Title: lys12 Homoisocitrate dehydrogenase, Schizosaccharomyces pombe [O14104]

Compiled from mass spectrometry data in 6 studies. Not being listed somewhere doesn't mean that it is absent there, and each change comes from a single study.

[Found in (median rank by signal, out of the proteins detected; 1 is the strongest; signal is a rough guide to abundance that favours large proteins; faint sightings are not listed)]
cultured cells | no. 200 of 1800 (4 studies, 120 to 240)

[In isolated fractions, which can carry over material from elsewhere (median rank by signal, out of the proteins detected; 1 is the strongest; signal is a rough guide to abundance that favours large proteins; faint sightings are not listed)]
cultured cells, culture medium | no. 280 of 2800 (1 study)

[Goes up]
culture medium of Schizosaccharomyces pombe cells grown in defined synthetic medium for 12 h | phosphate starvation for 12 h vs phosphate-replete medium | 2.5× (n=3)

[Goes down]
Schizosaccharomyces pombe whole-cell lysates | phosphate-free medium for 12 h vs before starvation | 1.3×
Schizosaccharomyces pombe whole-cell lysates | phosphate-free medium for 24 h vs before starvation | 1.4×